== hnrnpul1l Heterogeneous nuclear ribonucleoprotein U-like protein 1 in Danio rerio [A0A8M1RF06] ==

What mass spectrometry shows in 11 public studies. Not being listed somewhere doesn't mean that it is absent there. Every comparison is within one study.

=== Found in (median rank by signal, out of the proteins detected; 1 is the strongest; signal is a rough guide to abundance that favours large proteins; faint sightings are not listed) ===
- larva: no. 460 of 6000 (1 study)
- gastrointestinal tract: no. 280 of 1700 (1 study)
- PAC2 cells: no. 760 of 6400 (1 study)
- atrium: no. 820 of 5300 (1 study)
- ventricle: no. 1000 of 5000 (1 study)
- embryo: no. 560 of 1500 (3 studies, 310 to 930)
- eye: no. 790 of 2700 (1 study)
- liver: no. 1200 of 5200 (1 study)
- testis: no. 690 of 1100 (1 study)
- sperm: no. 1500 of 4700 (1 study)